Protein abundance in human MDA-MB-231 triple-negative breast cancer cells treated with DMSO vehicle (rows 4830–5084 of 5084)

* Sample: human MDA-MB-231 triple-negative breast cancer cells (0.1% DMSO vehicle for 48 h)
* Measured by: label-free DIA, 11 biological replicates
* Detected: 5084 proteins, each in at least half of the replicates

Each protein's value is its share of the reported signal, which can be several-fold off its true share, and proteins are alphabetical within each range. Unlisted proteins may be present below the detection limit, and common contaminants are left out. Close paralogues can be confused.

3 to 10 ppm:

| Gene name | Protein |
| --- | --- |
| ABL1 | Tyrosine-protein kinase ABL1 |
| ABL2 | Tyrosine-protein kinase ABL2 |
| ACTL8 | Actin-like protein 8 |
| AGFG2 | Arf-GAP domain and FG repeat-containing protein 2 |
| AMBRA1 | Activating molecule in BECN1-regulated autophagy protein 1 |
| AP3M2 | AP-3 complex subunit mu-2 |
| ARF1 | ADP-ribosylation factor 1 |
| ARHGAP21 | Rho GTPase-activating protein 21 |
| ARHGEF12 | Rho guanine nucleotide exchange factor 12 |
| ATG13 | Autophagy-related protein 13 |
| ATM | Serine-protein kinase ATM |
| ATP5PF | ATP synthase peripheral stalk subunit F6, mitochondrial |
| ATRN | Attractin |
| AURKA | Aurora kinase A |
| BLTP3A | Bridge-like lipid transfer protein family member 3A |
| BORCS6 | BLOC-1-related complex subunit 6 |
| BPTF | Nucleosome-remodeling factor subunit BPTF |
| C18orf21 | UPF0711 protein C18orf21 |
| C2CD2L | Phospholipid transfer protein C2CD2L |
| CAMKMT | Calmodulin-lysine N-methyltransferase |
| CCDC9B | Coiled-coil domain-containing protein 9B |
| CCNA2 | Cyclin-A2 |
| CEP43 | Centrosomal protein 43 |
| CHCHD4 | Mitochondrial intermembrane space import and assembly protein 40 |
| CHPF2 | Chondroitin sulfate glucuronyltransferase |
| CKAP2 | Cytoskeleton-associated protein 2 |
| CLU | Clusterin |
| CNNM3 | Metal transporter CNNM3 |
| CREBBP | CREB-binding protein |
| CTCF | Transcriptional repressor CTCF |
| CWF19L2 | CWF19-like protein 2 |
| DCAF11 | DDB1- and CUL4-associated factor 11 |
| DGCR8 | Microprocessor complex subunit DGCR8 |
| DYNLT3 | Dynein light chain Tctex-type 3 |
| EFL1 | Elongation factor-like GTPase 1 |
| EHBP1 | EH domain-binding protein 1 |
| ELL | RNA polymerase II elongation factor ELL |
| EMSY | BRCA2-interacting transcriptional repressor EMSY |
| EXD2 | Exonuclease 3'-5' domain-containing protein 2 |
| FAM83D | Protein FAM83D |
| FLYWCH1 | FLYWCH-type zinc finger-containing protein 1 |
| FNBP1 | Formin-binding protein 1 |
| FOSL2 | Fos-related antigen 2 |
| FRMD6 | FERM domain-containing protein 6 |
| GNG5 | Guanine nucleotide-binding protein G(I)/G(S)/G(O) subunit gamma-5 |
| GPATCH11 | G patch domain-containing protein 11 |
| GPR107 | Protein GPR107 |
| GPR180 | Integral membrane protein GPR180 |
| GSTCD | Glutathione S-transferase C-terminal domain-containing protein |
| GTPBP10 | GTP-binding protein 10 |
| GTPBP2 | GTP-binding protein 2 |
| HELZ2 | 3'-5' exoribonuclease HELZ2 |
| HERC2 | E3 ubiquitin-protein ligase HERC2 |
| HERPUD1 | Homocysteine-responsive endoplasmic reticulum-resident ubiquitin-like domain member 1 protein |
| HLTF | Helicase-like transcription factor |
| IBTK | Inhibitor of Bruton tyrosine kinase |
| IGF1R | Insulin-like growth factor 1 receptor |
| IMPACT | Protein IMPACT |
| IRAK1 | Interleukin-1 receptor-associated kinase 1 |
| KDM1B | Lysine-specific histone demethylase 2 |
| KHDC4 | KH homology domain-containing protein 4 |
| KIF20A | Kinesin-like protein KIF20A |
| KIF22 | Kinesin-like protein KIF22 |
| KIF3B | Kinesin-like protein KIF3B |
| KIN | DNA/RNA-binding protein KIN17 |
| LCMT1 | Leucine carboxyl methyltransferase 1 |
| LPXN | Leupaxin |
| LRRC8D | Volume-regulated anion channel subunit LRRC8D |
| LRRFIP2 | Leucine-rich repeat flightless-interacting protein 2 |
| LSM5 | U6 snRNA-associated Sm-like protein LSm5 |
| LY6K | Lymphocyte antigen 6K |
| MAP2K7 | Dual specificity mitogen-activated protein kinase kinase 7 |
| MINK1 | Misshapen-like kinase 1 |
| MOCOS | Molybdenum cofactor sulfurase |
| MRPL52 | Large ribosomal subunit protein mL52 |
| MTFR1L | Mitochondrial fission regulator 1-like |
| MYPN | Myopalladin |
| NCOA7 | Nuclear receptor coactivator 7 |
| NDUFS4 | NADH dehydrogenase [ubiquinone] iron-sulfur protein 4, mitochondrial |
| NFRKB | Nuclear factor related to kappa-B-binding protein |
| NIBAN1 | Protein Niban 1 |
| NOP53 | Ribosome biogenesis protein NOP53 |
| NSRP1 | Nuclear speckle splicing regulatory protein 1 |
| NUP42 | Nucleoporin NUP42 |
| NUPR1 | Nuclear protein 1 |
| OARD1 | ADP-ribose glycohydrolase OARD1 |
| PARP10 | Protein mono-ADP-ribosyltransferase PARP10 |
| PAXBP1 | PAX3- and PAX7-binding protein 1 |
| PDE4DIP | Myomegalin |
| PHF12 | PHD finger protein 12 |
| PHF8 | Histone lysine demethylase PHF8 |
| PHRF1 | PHD and RING finger domain-containing protein 1 |
| PI4KB | Phosphatidylinositol 4-kinase beta |
| PNPLA2 | Patatin-like phospholipase domain-containing protein 2 |
| PPFIA1 | Liprin-alpha-1 |
| PREPL | Prolyl endopeptidase-like |
| PRKAB1 | 5'-AMP-activated protein kinase subunit beta-1 |
| QSER1 | Glutamine and serine-rich protein 1 |
| RABEP2 | Rab GTPase-binding effector protein 2 |
| RAI1 | Retinoic acid-induced protein 1 |
| RBL2 | Retinoblastoma-like protein 2 |
| REPIN1 | DNA-binding protein REPIN1 |
| RSF1 | Remodeling and spacing factor 1 |
| RYBP | RING1 and YY1-binding protein |
| SAMD4B | Protein Smaug homolog 2 |
| SARAF | Store-operated calcium entry-associated regulatory factor |
| SCAF1 | Splicing factor, arginine/serine-rich 19 |
| SCRN3 | Secernin-3 |
| SEL1L3 | Protein sel-1 homolog 3 |
| SETD1A | Histone-lysine N-methyltransferase SETD1A |
| SETD2 | Histone-lysine N-methyltransferase SETD2 |
| SIPA1L1 | Signal-induced proliferation-associated 1-like protein 1 |
| SLC12A6 | Solute carrier family 12 member 6 |
| SLC41A3 | Solute carrier family 41 member 3 |
| SLIT2 | Slit homolog 2 protein |
| SMC5 | Structural maintenance of chromosomes protein 5 |
| SMC6 | Structural maintenance of chromosomes protein 6 |
| SMG7 | Nonsense-mediated mRNA decay factor SMG7 |
| SMIM13 | Small integral membrane protein 13 |
| SNAPIN | SNARE-associated protein Snapin |
| SP3 | Transcription factor Sp3 |
| SPAG5 | Sperm-associated antigen 5 |
| SPECC1 | Cytospin-B |
| SRCAP | Helicase SRCAP |
| SYF2 | Pre-mRNA-splicing factor SYF2 |
| TBC1D4 | TBC1 domain family member 4 |
| THBD | Thrombomodulin |
| TMEM9B | Transmembrane protein 9B |
| TMF1 | TATA element modulatory factor |
| TNRC6B | Trinucleotide repeat-containing gene 6B protein |
| TNS2 | Tensin-2 |
| TRAPPC8 | Trafficking protein particle complex subunit 8 |
| TRIM24 | Transcription intermediary factor 1-alpha |
| TRIM41 | E3 ubiquitin-protein ligase TRIM41 |
| TRMT2A | tRNA (uracil-5-)-methyltransferase homolog A |
| TRMT61B | tRNA (adenine(58)-N(1))-methyltransferase, mitochondrial |
| TWSG1 | Twisted gastrulation protein homolog 1 |
| TYSND1 | Peroxisomal leader peptide-processing protease |
| UIMC1 | BRCA1-A complex subunit RAP80 |
| WDFY3 | WD repeat and FYVE domain-containing protein 3 |
| WDR62 | WD repeat-containing protein 62 |
| WDR89 | WD repeat-containing protein 89 |
| YAF2 | YY1-associated factor 2 |
| ZFAND5 | AN1-type zinc finger protein 5 |
| ZFC3H1 | Zinc finger C3H1 domain-containing protein |
| ZFHX3 | Zinc finger homeobox protein 3 |
| ZGPAT | Zinc finger CCCH-type with G patch domain-containing protein |
| ZMIZ2 | Zinc finger MIZ domain-containing protein 2 |
| ZNF281 | Zinc finger protein 281 |
| ZNF384 | Zinc finger protein 384 |
| ZNF385D | Zinc finger protein 385D |

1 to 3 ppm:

| Symbol | Protein name |
| --- | --- |
| ABRAXAS1 | BRCA1-A complex subunit Abraxas 1 |
| ADAM12 | Disintegrin and metalloproteinase domain-containing protein 12 |
| ADCY9 | Adenylate cyclase type 9 |
| AGA | N(4)-(beta-N-acetylglucosaminyl)-L-asparaginase |
| AKAP9 | A-kinase anchor protein 9 |
| ALKBH8 | tRNA (carboxymethyluridine(34)-5-O)-methyltransferase ALKBH8 |
| ANKRD27 | Ankyrin repeat domain-containing protein 27 |
| AP4E1 | AP-4 complex subunit epsilon-1 |
| APC | Adenomatous polyposis coli protein |
| ATF2 | Cyclic AMP-dependent transcription factor ATF-2 |
| BECN1 | Beclin-1 |
| BOD1L1 | Biorientation of chromosomes in cell division protein 1-like 1 |
| BTBD10 | BTB/POZ domain-containing protein 10 |
| CADM3 | Cell adhesion molecule 3 |
| CCND3 | G1/S-specific cyclin-D3 |
| CENPC | Centromere protein C |
| CERT1 | Ceramide transfer protein |
| CHD3 | Chromodomain-helicase-DNA-binding protein 3 |
| CKAP2L | Cytoskeleton-associated protein 2-like |
| CRIPT | Cysteine-rich PDZ-binding protein |
| CRTC2 | CREB-regulated transcription coactivator 2 |
| DENND4A | C-myc promoter-binding protein |
| DOCK1 | Dedicator of cytokinesis protein 1 |
| ECT2 | Protein ECT2 |
| EPB41L4B | Band 4.1-like protein 4B |
| EZH2 | Histone-lysine N-methyltransferase EZH2 |
| FBRS | Probable fibrosin-1 |
| FNBP4 | Formin-binding protein 4 |
| GOLPH3L | Golgi phosphoprotein 3-like |
| HAUS8 | HAUS augmin-like complex subunit 8 |
| HMGN3 | High mobility group nucleosome-binding domain-containing protein 3 |
| KMT2D | Histone-lysine N-methyltransferase 2D |
| LAGE3 | EKC/KEOPS complex subunit LAGE3 |
| LRIG1 | Leucine-rich repeats and immunoglobulin-like domains protein 1 |
| MADD | MAP kinase-activating death domain protein |
| MAGED1 | Melanoma-associated antigen D1 |
| MB21D2 | Nucleotidyltransferase MB21D2 |
| MGA | MAX gene-associated protein |
| MT1E | Metallothionein-1E |
| MYO19 | Unconventional myosin-XIX |
| NFX1 | Transcriptional repressor NF-X1 |
| NOMO1 | BOS complex subunit NOMO1 |
| NRDE2 | Nuclear exosome regulator NRDE2 |
| NSMCE2 | E3 SUMO-protein ligase NSE2 |
| OSMR | Oncostatin-M-specific receptor subunit beta |
| OXR1 | Oxidation resistance protein 1 |
| PEX19 | Peroxisomal biogenesis factor 19 |
| PHF21A | PHD finger protein 21A |
| PHF3 | PHD finger protein 3 |
| PIP5K1C | Phosphatidylinositol 4-phosphate 5-kinase type-1 gamma |
| PJA2 | E3 ubiquitin-protein ligase Praja-2 |
| PLSCR4 | Phospholipid scramblase 4 |
| POLR2I | DNA-directed RNA polymerase II subunit RPB9 |
| PRPF38B | Pre-mRNA-splicing factor 38B |
| PTCD1 | Pentatricopeptide repeat-containing protein 1, mitochondrial |
| RFXAP | Regulatory factor X-associated protein |
| RGPD5 | RANBP2-like and GRIP domain-containing protein 5/6 |
| SCML2 | Sex comb on midleg-like protein 2 |
| SEMA4C | Semaphorin-4C |
| SLC20A2 | Sodium-dependent phosphate transporter 2 |
| SLC25A33 | Solute carrier family 25 member 33 |
| SLC5A6 | Sodium-dependent multivitamin transporter |
| SLMAP | Sarcolemmal membrane-associated protein |
| SP110 | Sp110 nuclear body protein |
| STC2 | Stanniocalcin-2 |
| TADA3 | Transcriptional adapter 3 |
| TAF4 | Transcription initiation factor TFIID subunit 4 |
| TANC1 | Protein TANC1 |
| TBC1D2B | TBC1 domain family member 2B |
| TFEB | Transcription factor EB |
| TGFBRAP1 | Transforming growth factor-beta receptor-associated protein 1 |
| TRPS1 | Zinc finger transcription factor Trps1 |
| TUBGCP5 | Gamma-tubulin complex component 5 |
| TUT4 | Terminal uridylyltransferase 4 |
| UBR3 | E3 ubiquitin-protein ligase UBR3 |
| URI1 | Unconventional prefoldin RPB5 interactor 1 |
| USP22 | Ubiquitin carboxyl-terminal hydrolase 22 |
| USP34 | Ubiquitin carboxyl-terminal hydrolase 34 |
| VPS37B | Vacuolar protein sorting-associated protein 37B |
| VSIR | V-type immunoglobulin domain-containing suppressor of T-cell activation |
| WDSUB1 | WD repeat, SAM and U-box domain-containing protein 1 |
| XPO6 | Exportin-6 |
| YJU2 | Splicing factor YJU2 |
| ZFAND3 | AN1-type zinc finger protein 3 |
| ZFAND6 | AN1-type zinc finger protein 6 |
| ZNF143 | Zinc finger protein 143 |
| ZNF146 | Zinc finger protein OZF |
| ZNF316 | Zinc finger protein 316 |
| ZNF579 | Zinc finger protein 579 |
| ZNF609 | Zinc finger protein 609 |

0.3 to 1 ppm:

| Gene | Protein name |
| --- | --- |
| ABHD5 | 1-acylglycerol-3-phosphate O-acyltransferase ABHD5 |
| FAM210B | Protein FAM210B, mitochondrial |
| HAUS3 | HAUS augmin-like complex subunit 3 |
| OFD1 | Centriole and centriolar satellite protein OFD1 |
| SHFL | Shiftless antiviral inhibitor of ribosomal frameshifting protein |
| TATDN2 | 3'-5' RNA nuclease TATDN2 |
| TIMELESS | Protein timeless homolog |
| TNFRSF1A | Tumor necrosis factor receptor superfamily member 1A |
| TNRC6C | Trinucleotide repeat-containing gene 6C protein |
| TRIM38 | E3 ubiquitin-protein ligase TRIM38 |
| TRMT10A | tRNA methyltransferase 10 homolog A |
| UBE2E2 | Ubiquitin-conjugating enzyme E2 E2 |
| ZKSCAN1 | Zinc finger protein with KRAB and SCAN domains 1 |

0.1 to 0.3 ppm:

| Gene | Protein name |
| --- | --- |
| HDAC4 | Histone deacetylase 4 |